# At2g42560 – Seed maturation protein in Arabidopsis thaliana [AT2G42560]

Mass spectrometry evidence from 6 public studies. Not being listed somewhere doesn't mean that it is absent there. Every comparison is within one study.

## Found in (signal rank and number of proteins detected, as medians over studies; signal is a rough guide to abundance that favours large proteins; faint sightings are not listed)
* dry seed [no. 15 of 2800 (1 study)]
* seed [no. 28 of 1000 (1 study)]

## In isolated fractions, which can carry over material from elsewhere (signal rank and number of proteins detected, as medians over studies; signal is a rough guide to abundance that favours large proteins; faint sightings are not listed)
* germinating seed, heat-stable proteome [no. 9 of 490 (1 study)]
* seed, heat-stable proteome [no. 8 of 250 (1 study)]
* seedling, heat-stable proteome [no. 130 of 650 (1 study)]

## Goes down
* dry seeds of Arabidopsis thaliana; YFP-AFP2 overexpression vs dwa1 dwa2 double mutant, both in dwa1 dwa2 background: 2.4x (n=3)
* whole seedlings of Arabidopsis thaliana Col-0 grown 3 days in the dark; 24 h white light vs 0 h (etiolated): 1.9x (n=3)
* whole seedlings of Arabidopsis thaliana Col-0 grown 3 days in the dark; 48 h white light vs 0 h (etiolated): 2.9x (n=3)
* whole seedlings of Arabidopsis thaliana Col-0 grown 3 days in the dark; 72 h white light vs 0 h (etiolated): 5x (n=3)
* whole seedlings of Arabidopsis thaliana Col-0 grown 3 days in the dark; 96 h white light vs 0 h (etiolated): 4.3x (n=3)
* 3-day-old Arabidopsis thaliana seedlings; bpg2 mutant with heterozygous uS10c deletion vs wild type: 2.8x (n=3)

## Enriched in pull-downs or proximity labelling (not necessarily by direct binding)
* streptavidin pull-downs from 10-day-old Arabidopsis thaliana seedlings; ACINUS-TurboID vs TurboID-YFP control: 5.4x (n=3)